**ALDH1A2 (Retinal dehydrogenase 2) in Gallus gallus**

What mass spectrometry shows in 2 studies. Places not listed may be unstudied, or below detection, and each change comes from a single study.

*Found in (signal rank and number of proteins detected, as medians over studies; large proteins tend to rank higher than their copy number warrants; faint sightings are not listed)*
brain | #2000 of 6300 (1 study)

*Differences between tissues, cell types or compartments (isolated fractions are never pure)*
migrasomes (collagen) vs cell body — Gallus gallus embryo cells — 1.9× lower (n=3)
migrasomes (trypsin) vs cell body — Gallus gallus embryo cells — 1.8× lower (n=2)